Homo sapiens MED17 – Mediator of RNA polymerase II transcription subunit 17 [Q9NVC6] (entries 1 to 183 of 367)

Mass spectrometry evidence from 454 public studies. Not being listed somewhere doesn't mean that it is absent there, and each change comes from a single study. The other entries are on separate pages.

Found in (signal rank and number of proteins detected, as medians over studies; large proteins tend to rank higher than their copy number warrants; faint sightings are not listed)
LPS141 cells: rank 1100 of 6600 (1 study)
mitral valve: rank 380 of 780 (1 study)
soleus muscle: rank 1300 of 5800 (1 study)
D283 Med cells: rank 1800 of 9600 (1 study)
SK-MEL-28 cells: rank 1900 of 11000 (1 study)
Flp-In 293 cells: rank 1700 of 7700 (1 study)
embryoid bodies: rank 1600 of 7200 (1 study)
T-ALL cells: rank 1700 of 7500 (1 study)
MDA-MB-231-LM2 cells: rank 1700 of 5600 (1 study)
MEL202 R625G-DEG cells: rank 2200 of 7900 (1 study)
medulloblastoma: rank 2100 of 7700 (2 studies, 1400 to 2900)
mammary xenograft tumor (Homo sapiens with Mus musculus): rank 2200 of 8100 (1 study)
NALM-6 cells: rank 2300 of 8100 (1 study)
1321N1 cells: rank 2700 of 11000 (1 study)
iPSC-derived neural cells: rank 2300 of 8300 (1 study)
NCI-H1568 cells: rank 2200 of 7200 (1 study)
HT-1080 cells: rank 2400 of 8500 (2 studies, 1900 to 2900)
A549-hACE2 cells: rank 2100 of 6700 (1 study)
iPSC-derived neuronal cells: rank 2300 of 7600 (1 study)
SK-BR-3 cells: rank 2000 of 5600 (1 study)
cardiac organoids: rank 2200 of 6600 (1 study)
JeKo-1 cells: rank 2000 of 5500 (1 study)
KBM-7 cells: rank 2400 of 7500 (1 study)
KM12 cells: rank 2200 of 6700 (1 study)
NCI-H660 cells: rank 2700 of 9500 (1 study)
HEK293 Flp-In cells: rank 2600 of 8400 (1 study)
RKO cells: rank 2200 of 5900 (5 studies, 1800 to 3400)
N/TERT-1 keratinocytes: rank 2400 of 6900 (1 study)
LM2 cells: rank 2400 of 7400 (1 study)
A549-hACE2 cells (Homo sapiens with Severe acute respiratory syndrome coronavirus 2): rank 2300 of 6700 (1 study)
SUM159PT cells: rank 2200 of 6000 (2 studies, 2100 to 2300)
VL-17A cells: rank 2200 of 6100 (1 study)
HFFF-TERT fibroblasts (Homo sapiens with human cytomegalovirus): rank 2200 of 5800 (1 study)
cultured breast cell line: rank 2500 of 6900 (1 study)
CHME3 cells: rank 1800 of 3800 (1 study)
Mast97 cells: rank 2800 of 8700 (1 study)
MAST109 cells: rank 2800 of 8700 (1 study)
OVCAR-8 cells: rank 2400 of 6300 (2 studies, 1900 to 2900)
trophectoderm-like cells: rank 2800 of 8600 (1 study)
HFFF-TERT fibroblasts (Homo sapiens with Human betaherpesvirus 5): rank 2500 of 7000 (2 studies, 2000 to 3000)
SCaBER cells: rank 2200 of 5400 (1 study)
OCI-AML3 cells: rank 2000 of 4300 (1 study)
Panc 10.05 cells: rank 2200 of 5500 (1 study)
UM-UC-3 cells: rank 2200 of 5200 (1 study)
MelJuSo cells: rank 2500 of 6700 (1 study)
osteosarcoma cells: rank 2600 of 7100 (1 study)
cervical squamous cell carcinoma cells: rank 2500 of 6300 (1 study)
HL-60 cells: rank 2300 of 5400 (3 studies, 1700 to 2500)
medulloblastoma tumor: rank 2900 of 8300 (1 study)
SU.86.86 cells: rank 2900 of 7900 (1 study)
PSN1 cells: rank 3100 of 8900 (1 study)
neural stem cells: rank 3000 of 8400 (2 studies, 2500 to 3400)
ovarian clear cell carcinoma cells: rank 2600 of 6100 (1 study)
Huh7 cells (Homo sapiens with MERS coronavirus): rank 2700 of 6900 (1 study)
VCaP cells: rank 2600 of 6300 (2 studies, 1500 to 3700)
cerebral organoids: rank 2900 of 7500 (3 studies, 2800 to 4600)
MCF7 and T47D cells: rank 2900 of 7400 (1 study)
foreskin fibroblasts: rank 2800 of 7200 (1 study)
KCNR cells: rank 3100 of 8700 (1 study)
SNU-C5 cells (Homo sapiens with Escherichia coli): rank 3200 of 9100 (1 study)
SH-SY5Y cells: rank 3100 of 8400 (9 studies, middle half 2700 to 3600)
KYSE-270 cells: rank 3000 of 8300 (1 study)
skeletal muscle fibers: rank 1600 of 2400 (1 study)
TIG-3 cells: rank 2800 of 6700 (1 study)
Kasumi-1 cells: rank 2200 of 4300 (2 studies, 1900 to 2500)
LNCaP AI cells: rank 2800 of 6700 (1 study)
induced neurons: rank 3000 of 7600 (3 studies, 2100 to 3700)
SK-N-BE(2) cells: rank 2800 of 6800 (2 studies, 2300 to 3300)
lymphoma cell lines: rank 3300 of 9100 (1 study)
HCT116 cells: rank 2800 of 6700 (15 studies, middle half 2300 to 3500)
OVCAR-3 cells: rank 3300 of 8700 (2 studies, 2900 to 3700)
skin tumor: rank 2800 of 6500 (1 study)
C-28/I2 cells: rank 2200 of 3800 (1 study)
LS180 cells: rank 3700 of 11000 (1 study)
LP-1 cells: rank 3200 of 8100 (1 study)
mesangial cells: rank 2900 of 6800 (1 study)
AGS cells: rank 2800 of 6500 (2 studies, 1600 to 4100)
LX-2 cells: rank 3000 of 7300 (2 studies, 1400 to 4700)
A375 cells: rank 3000 of 7400 (6 studies, 1700 to 6300)
umbilical vein endothelial cells: rank 2800 of 6200 (2 studies, 2100 to 3500)
SNU-C5 cells: rank 3200 of 8000 (1 study)
prostate cancer cells: rank 3500 of 9600 (1 study)
HAP1 cells: rank 3000 of 7100 (9 studies, middle half 2300 to 4100)
TEX cells: rank 2900 of 6800 (1 study)
giant cell tumor of bone cells: rank 3000 of 7000 (1 study)
melanoma: rank 3100 of 7400 (2 studies, 2600 to 3600)
HFFF-TERT fibroblasts (Homo sapiens with Vaccinia virus): rank 3000 of 6900 (2 studies, 2500 to 3500)
22Rv1 cells: rank 2800 of 6300 (4 studies, 1900 to 4000)
MFM223 and MDA-MB-231 cells: rank 3000 of 6900 (1 study)
HFFF-TERT fibroblasts: rank 3000 of 6900 (2 studies, 2500 to 3500)
BT-549 cells: rank 3000 of 7000 (3 studies, 2900 to 4600)
A2780 cells: rank 3100 of 7300 (3 studies, 2400 to 3800)
A431 cells: rank 3200 of 8000 (2 studies, 2200 to 4300)
embryonic stem cells: rank 3000 of 6900 (3 studies, 2300 to 3700)
peripheral blood mononuclear cells: rank 2800 of 5700 (2 studies, 2400 to 3100)
MOLM-13 cells: rank 3000 of 6600 (2 studies, 1700 to 4200)
SW620 cells: rank 3000 of 6800 (3 studies, 2900 to 3200)
urothelial cells: rank 3200 of 7500 (1 study)
fibroblasts (Homo sapiens with Human betaherpesvirus 5): rank 3000 of 6900 (1 study)
urothelial cells (Homo sapiens with BK polyomavirus): rank 3200 of 7500 (1 study)
NCI-H292 cells: rank 2900 of 6000 (1 study)
BT-20 cells: rank 3300 of 8100 (1 study)
Jurkat cells: rank 3000 of 6500 (11 studies, middle half 2700 to 3200)
HLE-B3 cells: rank 2500 of 4600 (1 study)
U2OS cells: rank 3100 of 7000 (10 studies, middle half 2600 to 3400)
peripheral blood leukemia cells: rank 2800 of 5600 (3 studies, 2600 to 3400)
induced pluripotent stem cells: rank 3300 of 7800 (11 studies, middle half 3000 to 4000)
LS1034 cells: rank 3400 of 7900 (1 study)
T47D cells: rank 2900 of 5700 (4 studies, 2000 to 4200)
SW480 cells: rank 3200 of 6900 (7 studies, 2300 to 4200)
PNT1A cells: rank 2800 of 5300 (1 study)
neural progenitor cells: rank 3300 of 7300 (3 studies, 3200 to 3800)
Caco-2 cells: rank 3000 of 6300 (2 studies, 1600 to 4400)
MIA PaCa-2 cells: rank 3000 of 6100 (5 studies, 2800 to 3500)
ARPE-19 cells: rank 3100 of 6600 (2 studies, 2600 to 3600)
U251 cells: rank 3200 of 6600 (2 studies, 3100 to 3200)
MDA-MB-231 cells: rank 2900 of 5800 (18 studies, middle half 2300 to 3600)
BT-474 cells: rank 3000 of 5800 (4 studies, 2200 to 4400)
COR-L24 cells: rank 3600 of 8500 (1 study)
CD4+ T cells: rank 3400 of 7700 (2 studies, 3000 to 3900)
MCF-7 cells: rank 3200 of 6600 (11 studies, middle half 2800 to 3600)
fibroblasts (Homo sapiens with Murine respirovirus): rank 3400 of 7300 (1 study)
OPM-2 cells: rank 3500 of 8100 (1 study)
Ramos cells: rank 3200 of 6600 (1 study)
fibroblasts: rank 3400 of 7300 (3 studies, 2700 to 3900)
Hs 578T cells: rank 2900 of 5500 (1 study)
luminal progenitor cells: rank 3000 of 5800 (1 study)
OECM-1 cells: rank 3200 of 6700 (1 study)
iPSC-derived cardiac cells: rank 3300 of 6800 (1 study)
bone marrow mesenchymal stem cells: rank 3300 of 7100 (1 study)
SaOS-2 cells: rank 3300 of 7000 (1 study)
tumor pericytes: rank 3000 of 5600 (1 study)
placenta barrier model: rank 3400 of 7000 (1 study)
AML cells: rank 3100 of 6000 (3 studies, 2100 to 4200)
HEK293T cells: rank 3400 of 7000 (18 studies, middle half 2800 to 4000)
brain organoids (Homo sapiens with Oropouche virus): rank 2900 of 5200 (1 study)
LNCaP cells: rank 3200 of 6300 (5 studies, 2400 to 3900)
CD8+ CAR-T cells: rank 3300 of 6400 (1 study)
HT-29 cells: rank 3700 of 8300 (4 studies, 2100 to 4900)
osteoblasts: rank 3400 of 7100 (1 study)
MV4-11 cells: rank 3400 of 6700 (5 studies, 1400 to 4100)
KM12SM cells: rank 3400 of 6700 (1 study)
A673 cells: rank 3300 of 6300 (1 study)
iPSC-derived microglia: rank 3400 of 6700 (2 studies, 3300 to 3500)
RD cells: rank 3600 of 7700 (2 studies, 3300 to 4000)
Huh7 cells (Homo sapiens with SARS coronavirus): rank 3300 of 6500 (1 study)
iPSC-derived endothelial cells: rank 3400 of 6700 (1 study)
K562 cells: rank 3500 of 6900 (17 studies, middle half 2100 to 3900)
lung adenocarcinoma cells: rank 3500 of 7100 (2 studies, 1400 to 5600)
OV81.2 cells: rank 3500 of 7200 (1 study)
DAOY cells: rank 3200 of 5900 (2 studies, 3100 to 3300)
Huh7 cells: rank 3600 of 7500 (8 studies, middle half 3400 to 3800)
cultured cancer cells: rank 3800 of 8300 (1 study)
QBI-293 cells: rank 3500 of 7000 (1 study)
HaCaT cells (Homo sapiens with Human alphaherpesvirus 1): rank 3200 of 5800 (1 study)
HCCLM3 cells: rank 3300 of 5800 (1 study)
U937 cells: rank 3500 of 6800 (2 studies, 2900 to 4200)
kidney tubular epithelial cells: rank 4100 of 9200 (1 study)
double-positive cells: rank 3200 of 5800 (1 study)
Merkel cell carcinoma xenograft tumor (Homo sapiens with Mus musculus): rank 4400 of 11000 (1 study)
BE(2)-C cells: rank 3700 of 7400 (1 study)
T cells: rank 3100 of 5100 (3 studies, 3000 to 3700)
HPAC cells: rank 3400 of 6100 (1 study)
glioma stem cells: rank 4000 of 8500 (2 studies, 3200 to 4700)
SEM cells: rank 3900 of 8100 (1 study)
KM12C cells: rank 3500 of 6800 (1 study)
THP-1 cells: rank 3300 of 6100 (10 studies, middle half 2700 to 4000)
HaCaT cells: rank 3800 of 7700 (2 studies, 3100 to 4400)
HCT-15 cells: rank 3200 of 5400 (1 study)
DU145 cells: rank 3400 of 6200 (2 studies, 3100 to 3600)
limbal epithelial stem cells: rank 2800 of 4100 (1 study)
neurons: rank 3300 of 5800 (1 study)
MOLT-4 cells: rank 3100 of 5000 (1 study)
PC-3 cells: rank 3500 of 6600 (6 studies, 2200 to 4700)
Huh7 cells (Homo sapiens with Severe acute respiratory syndrome coronavirus 2): rank 3800 of 7600 (1 study)
SW1990 cells: rank 3600 of 7000 (1 study)
DLD-1 cells: rank 3600 of 6800 (4 studies, 1600 to 4000)
renal proximal tubular epithelial cells: rank 3800 of 7500 (1 study)
MDA-MB-468 cells: rank 3500 of 6700 (3 studies, 2100 to 4400)
EA.hy926 cells: rank 3900 of 7900 (2 studies, 3700 to 4000)
H441 cells: rank 3800 of 7700 (2 studies, 3400 to 4300)
SK-MEL-147 cells: rank 3900 of 8000 (1 study)
cancer cell lines: rank 3600 of 6600 (1 study)